TYPH Thymidine phosphorylase, Salmo salar

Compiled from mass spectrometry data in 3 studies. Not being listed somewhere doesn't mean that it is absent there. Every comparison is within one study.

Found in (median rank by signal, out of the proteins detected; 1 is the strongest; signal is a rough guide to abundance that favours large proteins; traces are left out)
• foodcrust	no. 120 of 190 (1 study)
• skin mucus	no. 280 of 860 (1 study)
• pituitary gland	no. 1300 of 9400 (1 study)
• telencephalon	no. 1500 of 9700 (1 study)
• optic tectum	no. 3600 of 9400 (1 study)
• cerebellum	no. 3800 of 9300 (1 study)
• medulla oblongata	no. 4200 of 9100 (1 study)